## PA14_12110 UPF0250 protein PA14_12110 in Pseudomonas aeruginosa

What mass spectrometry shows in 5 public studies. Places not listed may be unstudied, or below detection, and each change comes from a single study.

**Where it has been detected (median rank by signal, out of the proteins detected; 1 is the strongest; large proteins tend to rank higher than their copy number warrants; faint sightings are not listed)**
• pellicle biofilm: no. 1000 of 1800 (1 study)
• cultured cells: no. 1400 of 2400 (5 studies, 640 to 1900)

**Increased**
• nutrient-replete growth vs 48 h nitrogen starvation — Pseudomonas aeruginosa UCBPP-PA14 cells in MOPS minimal medium — 1.6-fold (n=4)